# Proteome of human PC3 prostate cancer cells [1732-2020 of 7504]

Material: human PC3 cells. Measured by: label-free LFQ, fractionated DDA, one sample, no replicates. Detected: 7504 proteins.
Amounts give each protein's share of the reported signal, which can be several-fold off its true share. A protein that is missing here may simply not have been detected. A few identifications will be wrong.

CTNNBL1 (Beta-catenin-like protein 1) [Q8WYA6]: 82 ppm; TIAL1 (Nucleolysin TIAR) [Q01085]: 82 ppm; EIF2AK2 (Interferon-induced, double-stranded RNA-activated protein kinase) [P19525]: 82 ppm; SKIV2L (Superkiller complex protein 2) [Q96BC0]: 82 ppm; TTN (Titin) [Q8WZ42]: 82 ppm; CSTF3 (Cleavage stimulation factor subunit 3) [Q12996]: 82 ppm; DNAAF5 (Dynein axonemal assembly factor 5) [Q86Y56]: 82 ppm; RAD21 (Double-strand-break repair protein rad21 homolog) [O60216]: 82 ppm; PMVK (Phosphomevalonate kinase) [Q15126]: 82 ppm; PLXNB2 (Plexin-B2) [O15031]: 82 ppm; TMEM214 (Transmembrane protein 214) [Q6NUQ4]: 81 ppm; EBP (3-beta-hydroxysteroid-Delta(8),Delta(7)-isomerase) [Q15125]: 81 ppm; Q86U75: 81 ppm; TSR1 (Pre-rRNA-processing protein TSR1 homolog) [Q2NL82]: 81 ppm; MRI1 (Methylthioribose-1-phosphate isomerase) [Q9BV20]: 81 ppm; CTBP1 (C-terminal-binding protein 1) [Q13363]: 81 ppm; PKP3 (Plakophilin-3) [Q9Y446]: 81 ppm; SMU1 (WD40 repeat-containing protein SMU1) [Q2TAY7]: 81 ppm; WDR82 (WD repeat-containing protein 82) [Q6UXN9]: 81 ppm; CLPTM1 (Putative lipid scramblase CLPTM1) [O96005]: 81 ppm; P4HA2 (Prolyl 4-hydroxylase subunit alpha-2) [O15460]: 81 ppm; ZW10 (Centromere/kinetochore protein zw10 homolog) [O43264]: 81 ppm; DDX56 (Probable ATP-dependent RNA helicase DDX56) [Q9NY93]: 81 ppm; PPP4R1 (Serine/threonine-protein phosphatase 4 regulatory subunit 1) [Q8TF05]: 81 ppm; GMDS (GDP-mannose 4,6 dehydratase) [O60547]: 81 ppm; ATM (Serine-protein kinase ATM) [Q13315]: 81 ppm; TST (Thiosulfate sulfurtransferase) [Q16762]: 81 ppm; ADSL (Adenylosuccinate lyase) [P30566]: 80 ppm; NDUFA4 (Cytochrome c oxidase subunit NDUFA4) [O00483]: 80 ppm.
ATP5PF (ATP synthase peripheral stalk subunit F6, mitochondrial) [P18859]: 80 ppm; DLGAP5 (Disks large-associated protein 5) [Q15398]: 80 ppm; EPB41L1 (Band 4.1-like protein 1) [Q9H4G0]: 80 ppm; ZNF207 (BUB3-interacting and GLEBS motif-containing protein ZNF207) [O43670]: 80 ppm; CISD2 (CDGSH iron-sulfur domain-containing protein 2) [Q8N5K1]: 80 ppm; MRTO4 (mRNA turnover protein 4 homolog) [Q9UKD2]: 80 ppm; RTTN (Rotatin) [Q86VV8]: 80 ppm; PDLIM4 (PDZ and LIM domain protein 4) [P50479]: 80 ppm; NUDCD2 (NudC domain-containing protein 2) [Q8WVJ2]: 80 ppm; RBM27 (RNA-binding protein 27) [Q9P2N5]: 80 ppm; PBDC1 (Protein PBDC1) [Q9BVG4]: 80 ppm; RIOX1 (Ribosomal oxygenase 1) [Q9H6W3]: 80 ppm; A0A384MTJ7 (aldehyde dehydrogenase (NAD(+))): 80 ppm; MISP (Mitotic interactor and substrate of PLK1) [Q8IVT2]: 79 ppm; TSNAX (Translin-associated protein X) [Q99598]: 79 ppm; SIPA1L1 (Signal-induced proliferation-associated 1-like protein 1) [O43166]: 79 ppm; CYP51A1 (Lanosterol 14-alpha demethylase) [Q16850]: 79 ppm; NCAPH (Condensin complex subunit 2) [Q15003]: 79 ppm; NAPG (Gamma-soluble NSF attachment protein) [Q99747]: 79 ppm; PUS7 (Pseudouridylate synthase 7 homolog) [Q96PZ0]: 79 ppm; MOV10 (Helicase MOV-10) [Q9HCE1]: 79 ppm; PEA15 (Astrocytic phosphoprotein PEA-15) [Q15121]: 79 ppm; SF3B6 (Splicing factor 3B subunit 6) [Q9Y3B4]: 79 ppm; ILVBL (2-hydroxyacyl-CoA lyase 2) [A1L0T0]: 79 ppm; USP39 (Ubiquitin carboxyl-terminal hydrolase 39) [Q53GS9]: 79 ppm; FAM114A1 (Protein NOXP20) [Q8IWE2]: 79 ppm; PTMS (Parathymosin) [P20962]: 78 ppm; MTX1 (Metaxin-1) [Q13505]: 78 ppm; GNL1 (Guanine nucleotide-binding protein-like 1) [P36915]: 78 ppm.
LSS (Lanosterol synthase) [P48449]: 78 ppm; CPSF2 (Cleavage and polyadenylation specificity factor subunit 2) [Q9P2I0]: 78 ppm; UBE4A (Ubiquitin conjugation factor E4 A) [Q14139]: 78 ppm; RALA (Ras-related protein Ral-A) [P11233]: 78 ppm; MRPS23 (Small ribosomal subunit protein mS23) [Q9Y3D9]: 78 ppm; UBE2C (Ubiquitin-conjugating enzyme E2 C) [O00762]: 78 ppm; PSMF1 (Proteasome inhibitor PI31 subunit) [Q92530]: 78 ppm; CD9 (CD9 antigen) [P21926]: 78 ppm; UNC45A (Protein unc-45 homolog A) [Q9H3U1]: 78 ppm; EHBP1L1 (EH domain-binding protein 1-like protein 1) [Q8N3D4]: 78 ppm; PRPF3 (U4/U6 small nuclear ribonucleoprotein Prp3) [O43395]: 78 ppm; PPAT (Amidophosphoribosyltransferase) [Q06203]: 78 ppm; OCIAD1 (OCIA domain-containing protein 1) [Q9NX40]: 77 ppm; AKAP1 (A-kinase anchor protein 1, mitochondrial) [Q92667]: 77 ppm; SMARCC1 (SWI/SNF complex subunit SMARCC1) [Q92922]: 77 ppm; VMA12 (Vacuolar ATPase assembly protein VMA12) [Q8N511]: 77 ppm; BYSL (Bystin) [Q13895]: 77 ppm; PYCR3 (Pyrroline-5-carboxylate reductase 3) [Q53H96]: 77 ppm; NCAPG (Condensin complex subunit 3) [Q9BPX3]: 77 ppm; NUCKS1 (Nuclear ubiquitous casein and cyclin-dependent kinase substrate 1) [Q9H1E3]: 77 ppm; GRWD1 (Glutamate-rich WD repeat-containing protein 1) [Q9BQ67]: 77 ppm; TMCO1 (Calcium load-activated calcium channel) [Q9UM00]: 77 ppm; CLASP1 (CLIP-associating protein 1) [Q7Z460]: 76 ppm; PCM1 (PCM1 protein) [B9EIS5]: 76 ppm; PPIL1 (Peptidyl-prolyl cis-trans isomerase-like 1) [Q9Y3C6]: 76 ppm; CTSB (Cathepsin B) [P07858]: 76 ppm; ACO1 (Cytoplasmic aconitate hydratase) [P21399]: 76 ppm; ST3GAL1 (CMP-N-acetylneuraminate-beta-galactosamide-alpha-2,3-sialyltransferase 1) [Q11201]: 76 ppm; PITPNA (Phosphatidylinositol transfer protein alpha isoform) [Q00169]: 76 ppm.
TM9SF1 (Transmembrane 9 superfamily member 1) [O15321]: 76 ppm; ACSF2 (Medium-chain acyl-CoA ligase ACSF2, mitochondrial) [Q96CM8]: 76 ppm; DDX50 (ATP-dependent RNA helicase DDX50) [Q9BQ39]: 76 ppm; RHOG (Rho-related GTP-binding protein RhoG) [P84095]: 76 ppm; MYH14 (Myosin-14) [Q7Z406]: 76 ppm; NDUFA9 (NADH dehydrogenase [ubiquinone] 1 alpha subcomplex subunit 9, mitochondrial) [Q16795]: 76 ppm; PRPF31 (U4/U6 small nuclear ribonucleoprotein Prp31) [Q8WWY3]: 76 ppm; MAP2K1 (Dual specificity mitogen-activated protein kinase kinase 1) [Q02750]: 76 ppm; MAL2 (Protein MAL2) [Q969L2]: 76 ppm; CPSF3 (Cleavage and polyadenylation specificity factor subunit 3) [Q9UKF6]: 76 ppm; CPSF7 (Cleavage and polyadenylation specificity factor subunit 7) [Q8N684]: 76 ppm; NRBP1 (Nuclear receptor-binding protein) [Q9UHY1]: 76 ppm; RAE1 (mRNA export factor RAE1) [P78406]: 75 ppm; WASHC5 (WASH complex subunit 5) [Q12768]: 75 ppm; TXNDC9 (Thioredoxin domain-containing protein 9) [O14530]: 75 ppm; TACO1 (Translational activator of cytochrome c oxidase 1) [Q9BSH4]: 75 ppm; RCN2 (Reticulocalbin-2) [Q14257]: 75 ppm; PPP2R5D (Serine/threonine-protein phosphatase 2A 56 kDa regulatory subunit delta isoform) [Q14738]: 75 ppm; RAB8A (Ras-related protein Rab-8A) [P61006]: 75 ppm; HNRNPLL (Heterogeneous nuclear ribonucleoprotein L-like) [Q8WVV9]: 75 ppm; WDR43 (WD repeat-containing protein 43) [Q15061]: 75 ppm; SYNE1 (Nesprin-1) [Q8NF91]: 75 ppm; CRK (Adapter molecule crk) [P46108]: 75 ppm; ZFYVE1 (Zinc finger FYVE domain-containing protein 1) [Q9HBF4]: 75 ppm; CCDC86 (Coiled-coil domain-containing protein 86) [Q9H6F5]: 74 ppm; NDUFA8 (NADH dehydrogenase [ubiquinone] 1 alpha subcomplex subunit 8) [P51970]: 74 ppm; IMPDH1 (Inosine-5'-monophosphate dehydrogenase 1) [P20839]: 74 ppm; STAG2 (Cohesin subunit SA-2) [Q8N3U4]: 74 ppm; UBQLN4 (Ubiquilin-4) [Q9NRR5]: 74 ppm.
PAPOLA (Poly(A) polymerase alpha) [P51003]: 74 ppm; TIMM8B (Mitochondrial import inner membrane translocase subunit Tim8 B) [Q9Y5J9]: 74 ppm; RPAP3 (RNA polymerase II-associated protein 3) [Q9H6T3]: 74 ppm; HEXIM1 (Protein HEXIM1) [O94992]: 74 ppm; NDUFA10 (NADH dehydrogenase [ubiquinone] 1 alpha subcomplex subunit 10, mitochondrial) [O95299]: 74 ppm; ARHGEF2 (Rho guanine nucleotide exchange factor 2) [Q92974]: 74 ppm; NUP88 (Nuclear pore complex protein Nup88) [Q99567]: 74 ppm; IPO9 (Importin-9) [Q96P70]: 74 ppm; ELP1 (Elongator complex protein 1) [O95163]: 74 ppm; HNRNPH2 (Heterogeneous nuclear ribonucleoprotein H2) [P55795]: 74 ppm; HMGCS1 (Hydroxymethylglutaryl-CoA synthase, cytoplasmic) [Q01581]: 74 ppm; RHEB (GTP-binding protein Rheb) [Q15382]: 74 ppm; RAB35 (Ras-related protein Rab-35) [Q15286]: 74 ppm; AKR1C3 (Aldo-keto reductase family 1 member C3) [P42330]: 74 ppm; DIDO1 (Death-inducer obliterator 1) [Q9BTC0]: 74 ppm; DLG1 (Disks large homolog 1) [A0A0C4DFT3]: 74 ppm; STRN3 (Striatin-3) [Q13033]: 74 ppm; TRIP12 (E3 ubiquitin-protein ligase TRIP12) [Q14669]: 74 ppm; DCAF7 (DDB1- and CUL4-associated factor 7) [P61962]: 74 ppm; CIP2A (Protein CIP2A) [Q8TCG1]: 74 ppm; L2HGDH (L-2-hydroxyglutarate dehydrogenase, mitochondrial) [Q9H9P8]: 73 ppm; TFAM (Transcription factor A, mitochondrial) [Q00059]: 73 ppm; SKIC3 (Superkiller complex protein 3) [Q6PGP7]: 73 ppm; UFD1 (Ubiquitin recognition factor in ER-associated degradation protein 1) [Q92890]: 73 ppm; NOP14 (Nucleolar protein 14) [P78316]: 73 ppm; SKIC8 (Superkiller complex protein 8) [Q9GZS3]: 73 ppm; ZRANB2 (Zinc finger Ran-binding domain-containing protein 2) [O95218]: 73 ppm; UMPS (Uridine 5'-monophosphate synthase) [P11172]: 73 ppm; VPS33A (Vacuolar protein sorting-associated protein 33A) [Q96AX1]: 73 ppm.
ARPP19 (cAMP-regulated phosphoprotein 19) [P56211]: 73 ppm; MAP4K4 (non-specific serine/threonine protein kinase) [E7EN19]: 73 ppm; MDN1 (Midasin) [Q9NU22]: 73 ppm; SPTLC1 (Serine palmitoyltransferase 1) [O15269]: 73 ppm; FHL2 (Four and a half LIM domains protein 2) [Q14192]: 73 ppm; NAE1 (NEDD8-activating enzyme E1 regulatory subunit) [Q13564]: 73 ppm; VWA8 (von Willebrand factor A domain-containing protein 8) [A3KMH1]: 73 ppm; EIF2B2 (Translation initiation factor eIF2B subunit beta) [P49770]: 72 ppm; SEL1L (Protein sel-1 homolog 1) [Q9UBV2]: 72 ppm; HMOX2 (Heme oxygenase 2) [P30519]: 72 ppm; HSPBP1 (Hsp70-binding protein 1) [Q9NZL4]: 72 ppm; PWP1 (Periodic tryptophan protein 1 homolog) [Q13610]: 72 ppm; GAPVD1 (GTPase-activating protein and VPS9 domain-containing protein 1) [Q14C86]: 72 ppm; TRIR (Telomerase RNA component interacting RNase) [Q9BQ61]: 72 ppm; NDUFA5 (NADH dehydrogenase [ubiquinone] 1 alpha subcomplex subunit 5) [Q16718]: 72 ppm; ARID1A (AT-rich interactive domain-containing protein 1A) [O14497]: 72 ppm; SH3GLB1 (Endophilin-B1) [Q9Y371]: 72 ppm; SIN3A (Paired amphipathic helix protein Sin3a) [Q96ST3]: 72 ppm; PCK2 (Phosphoenolpyruvate carboxykinase [GTP], mitochondrial) [Q16822]: 72 ppm; AASDHPPT (L-aminoadipate-semialdehyde dehydrogenase-phosphopantetheinyl transferase) [Q9NRN7]: 72 ppm; DPY30 (Protein dpy-30 homolog) [Q9C005]: 72 ppm; NUP54 (Nucleoporin p54) [Q7Z3B4]: 71 ppm; CKMT1A (Creatine kinase U-type, mitochondrial) [P12532]: 71 ppm; PPL (Periplakin) [O60437]: 71 ppm; RNF114 (E3 ubiquitin-protein ligase RNF114) [Q9Y508]: 71 ppm; PRKRA (Interferon-inducible double-stranded RNA-dependent protein kinase activator A) [O75569]: 71 ppm; AKR7A2 (Aflatoxin B1 aldehyde reductase member 2) [O43488]: 71 ppm; LAS1L (Ribosomal biogenesis protein LAS1L) [Q9Y4W2]: 71 ppm; VTI1B (Vesicle transport through interaction with t-SNAREs homolog 1B) [Q9UEU0]: 71 ppm.
CAMK2D (Calcium/calmodulin-dependent protein kinase type II subunit delta) [Q13557]: 71 ppm; SMARCD2 (SWI/SNF-related matrix-associated actin-dependent regulator of chromatin subfamily D member 2) [Q92925]: 71 ppm; TCIRG1 (V-type proton ATPase 116 kDa subunit a 3) [Q13488]: 71 ppm; NDUFV1 (NADH dehydrogenase [ubiquinone] flavoprotein 1, mitochondrial) [P49821]: 71 ppm; LANCL1 (Glutathione S-transferase LANCL1) [O43813]: 71 ppm; CLNS1A (Methylosome subunit pICln) [P54105]: 71 ppm; BAZ1A (Bromodomain adjacent to zinc finger domain protein 1A) [Q9NRL2]: 71 ppm; EPS15 (Epidermal growth factor receptor substrate 15) [P42566]: 71 ppm; LRRC16A (LRRC16A protein) [B2RTQ5]: 71 ppm; SRPRA (Signal recognition particle receptor subunit alpha) [P08240]: 71 ppm; DHCR24 (Delta(24)-sterol reductase) [Q15392]: 71 ppm; FAM83H (Protein FAM83H) [Q6ZRV2]: 71 ppm; Q96DP0 (cDNA FLJ31479 fis, clone NT2NE2001634, moderately similar to NADH-UBIQUINONE OXIDOREDUCTASE 9 KD SUBUNIT): 70 ppm; S100P (Protein S100-P) [P25815]: 70 ppm; SPCS2 (Signal peptidase complex subunit 2) [Q15005]: 70 ppm; ADGRE5 (Adhesion G protein-coupled receptor E5) [P48960]: 70 ppm; NDUFAF2 (NADH dehydrogenase [ubiquinone] 1 alpha subcomplex assembly factor 2) [Q8N183]: 70 ppm; PML (Protein PML) [P29590]: 70 ppm; UBE2L3 (Ubiquitin-conjugating enzyme E2 L3) [P68036]: 70 ppm; MYO6 (Unconventional myosin-VI) [A0A1Y0BRN3]: 70 ppm; PAFAH1B2 (Platelet-activating factor acetylhydrolase IB subunit alpha2) [P68402]: 70 ppm; NOC3L (Nucleolar complex protein 3 homolog) [Q8WTT2]: 70 ppm; SLC38A2 (Sodium-coupled neutral amino acid symporter 2) [Q96QD8]: 70 ppm; RMDN1 (Regulator of microtubule dynamics protein 1) [Q96DB5]: 70 ppm; YBX3 (Y-box-binding protein 3) [P16989]: 70 ppm; STK39 (STE20/SPS1-related proline-alanine-rich protein kinase) [Q9UEW8]: 70 ppm; PRPSAP2 (Phosphoribosyl pyrophosphate synthase-associated protein 2) [O60256]: 70 ppm; MRPS22 (Small ribosomal subunit protein mS22) [P82650]: 70 ppm; DNAJA3 (DnaJ homolog subfamily A member 3, mitochondrial) [Q96EY1]: 69 ppm.
UCHL5 (Ubiquitin carboxyl-terminal hydrolase isozyme L5) [Q9Y5K5]: 69 ppm; NEMF (Ribosome quality control complex subunit NEMF) [O60524]: 69 ppm; PDCL3 (Phosducin-like protein 3) [Q9H2J4]: 69 ppm; NTPCR (Cancer-related nucleoside-triphosphatase) [Q9BSD7]: 69 ppm; ARFGEF2 (Brefeldin A-inhibited guanine nucleotide-exchange protein 2) [Q9Y6D5]: 69 ppm; MRPS5 (Small ribosomal subunit protein uS5m) [P82675]: 69 ppm; USP24 (Ubiquitin carboxyl-terminal hydrolase 24) [Q9UPU5]: 69 ppm; CZIB (CXXC motif containing zinc binding protein) [Q9NWV4]: 69 ppm; MGST1 (Microsomal glutathione S-transferase 1) [P10620]: 69 ppm; ZNF638 (Zinc finger protein 638) [Q14966]: 69 ppm; GYS1 (Glycogen [starch] synthase, muscle) [P13807]: 69 ppm; TRIP11 (Thyroid receptor-interacting protein 11) [Q15643]: 69 ppm; PALLD (Palladin) [Q8WX93]: 68 ppm; CHP1 (Calcineurin B homologous protein 1) [Q99653]: 68 ppm; SNW1 (SNW domain-containing protein 1) [Q13573]: 68 ppm; MTCL1 (Microtubule cross-linking factor 1) [Q9Y4B5]: 68 ppm; CD2AP (CD2-associated protein) [Q9Y5K6]: 68 ppm; MRE11 (Double-strand break repair protein MRE11) [P49959]: 68 ppm; MYO9B (Unconventional myosin-IXb) [Q13459]: 68 ppm; SPRY4 (Protein sprouty homolog 4) [Q9C004]: 68 ppm; TXNDC12 (Thioredoxin domain-containing protein 12) [O95881]: 68 ppm; DIP2B (Disco-interacting protein 2 homolog B) [Q9P265]: 68 ppm; THOC1 (THO complex subunit 1) [Q96FV9]: 68 ppm; CUL3 (Cullin-3) [Q13618]: 68 ppm; NPTN (Neuroplastin) [Q9Y639]: 68 ppm; MAPK14 (Mitogen-activated protein kinase 14) [Q16539]: 68 ppm; CHLSN (Protein cholesin) [Q9BRJ6]: 68 ppm; UFL1 (E3 UFM1-protein ligase 1) [O94874]: 68 ppm; CAP2 (Adenylyl cyclase-associated protein 2) [P40123]: 68 ppm.
UBE3A (Ubiquitin-protein ligase E3A) [Q05086]: 68 ppm; C8orf82 (UPF0598 protein C8orf82) [Q6P1X6]: 68 ppm; GALE (UDP-glucose 4-epimerase) [Q14376]: 68 ppm; PPP1R13L (RelA-associated inhibitor) [Q8WUF5]: 68 ppm; TOR1AIP1 (Torsin-1A-interacting protein 1) [Q5JTV8]: 68 ppm; OPLAH (5-oxoprolinase) [O14841]: 68 ppm; RIF1 (Telomere-associated protein RIF1) [Q5UIP0]: 68 ppm; DLG5 (Disks large homolog 5) [Q8TDM6]: 67 ppm; PSME4 (Proteasome activator complex subunit 4) [Q14997]: 67 ppm; PDXDC1 (Pyridoxal-dependent decarboxylase domain-containing protein 1) [Q6P996]: 67 ppm; NUP43 (Nucleoporin Nup43) [Q8NFH3]: 67 ppm; NOC2L (Nucleolar complex protein 2 homolog) [Q9Y3T9]: 67 ppm; GGCT (Gamma-glutamylcyclotransferase) [O75223]: 67 ppm; UFC1 (Ubiquitin-fold modifier-conjugating enzyme 1) [Q9Y3C8]: 67 ppm; CLPB (Mitochondrial disaggregase) [Q9H078]: 67 ppm; DNAJC3 (DnaJ homolog subfamily C member 3) [Q13217]: 67 ppm; ARHGAP35 (Rho GTPase-activating protein 35) [Q9NRY4]: 67 ppm; LAMP2 (Lysosome-associated membrane glycoprotein 2) [P13473]: 67 ppm; LUC7L3 (Luc7-like protein 3) [O95232]: 67 ppm; RMDN3 (Regulator of microtubule dynamics protein 3) [Q96TC7]: 67 ppm; CD47 (Leukocyte surface antigen CD47) [Q08722]: 67 ppm; LEMD2 (LEM domain-containing protein 2) [Q8NC56]: 67 ppm; EXOC7 (Exocyst complex component 7) [Q9UPT5]: 67 ppm; HSPA2 (Heat shock-related 70 kDa protein 2) [P54652]: 67 ppm; S100A4 (Protein S100-A4) [P26447]: 67 ppm; LXN (Latexin) [Q9BS40]: 67 ppm; RCN3 (Reticulocalbin-3) [Q96D15]: 67 ppm; ELAC2 (Zinc phosphodiesterase ELAC protein 2) [Q9BQ52]: 67 ppm; BCAS2 (Pre-mRNA-splicing factor SPF27) [O75934]: 67 ppm.
PFDN4 (Prefoldin subunit 4) [Q9NQP4]: 66 ppm; ARFGEF1 (Brefeldin A-inhibited guanine nucleotide-exchange protein 1) [Q9Y6D6]: 66 ppm; CAPN2 (Calpain-2 catalytic subunit) [P17655]: 66 ppm; GPD1L (Glycerol-3-phosphate dehydrogenase 1-like protein) [Q8N335]: 66 ppm; PLCB3 (1-phosphatidylinositol 4,5-bisphosphate phosphodiesterase beta-3) [Q01970]: 66 ppm; COX20 (Cytochrome c oxidase assembly protein COX20, mitochondrial) [Q5RI15]: 66 ppm; PHIP (PH-interacting protein) [Q8WWQ0]: 66 ppm; PTPA (Serine/threonine-protein phosphatase 2A activator) [Q15257]: 66 ppm; CDA (Cytidine deaminase) [P32320]: 66 ppm; UBL4A (Ubiquitin-like protein 4A) [P11441]: 66 ppm; COPG2 (Coatomer subunit gamma-2) [Q9UBF2]: 66 ppm; AKAP8 (A-kinase anchor protein 8) [O43823]: 66 ppm; UBL5 (Ubiquitin-like protein 5) [Q9BZL1]: 66 ppm; GPKOW (G-patch domain and KOW motifs-containing protein) [Q92917]: 66 ppm; LAMB1 (Laminin subunit beta-1) [P07942]: 66 ppm; PARD3 (Partitioning defective 3 homolog) [Q8TEW0]: 66 ppm; HEBP1 (Heme-binding protein 1) [Q9NRV9]: 66 ppm; VMP1 (Vacuole membrane protein 1) [Q96GC9]: 66 ppm; ME2 (NAD-dependent malic enzyme, mitochondrial) [P23368]: 66 ppm; RRS1 (Ribosome biogenesis regulatory protein homolog) [Q15050]: 66 ppm; PDHX (Pyruvate dehydrogenase protein X component, mitochondrial) [O00330]: 66 ppm; GTF2F1 (General transcription factor IIF subunit 1) [P35269]: 66 ppm; MMUT (Methylmalonyl-CoA mutase, mitochondrial) [P22033]: 65 ppm; GRIPAP1 (GRIP1-associated protein 1) [Q4V328]: 65 ppm; PPP4C (Serine/threonine-protein phosphatase 4 catalytic subunit) [P60510]: 65 ppm; RETSAT (All-trans-retinol 13,14-reductase) [Q6NUM9]: 65 ppm; PFKFB2 (6-phosphofructo-2-kinase/fructose-2,6-bisphosphatase 2) [O60825]: 65 ppm; CCDC50 (Coiled-coil domain-containing protein 50) [Q8IVM0]: 65 ppm.